## SRL1 (Pre-mRNA splicing factor SR-like 1), Arabidopsis thaliana

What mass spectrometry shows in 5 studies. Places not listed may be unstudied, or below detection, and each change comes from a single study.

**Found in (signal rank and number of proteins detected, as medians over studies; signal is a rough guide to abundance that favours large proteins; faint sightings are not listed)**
- whole plant  rank 3600 of 10000 (1 study)
- seed  rank 5100 of 7800 (1 study)

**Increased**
- ciaf1-1 mutant vs wild type Col-0, in leaves of mature rosette of Arabidopsis thaliana: 1.3-fold (n=2)

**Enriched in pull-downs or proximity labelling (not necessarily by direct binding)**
- ACINUS-TurboID vs TurboID-YFP control, in streptavidin pull-downs from 10-day-old Arabidopsis thaliana seedlings: quantified only in ACINUS-TurboID (n=3)
- PININ-TurboID vs TurboID-YFP control, in streptavidin pull-downs from 10-day-old Arabidopsis thaliana seedlings: quantified only in PININ-TurboID (n=3)
- RSB-TurboID pull-down vs YFP-TurboID control, in streptavidin pull-downs from biotin-treated Arabidopsis thaliana seedlings expressing TurboID fusions: quantified only in RSB-TD (n=3)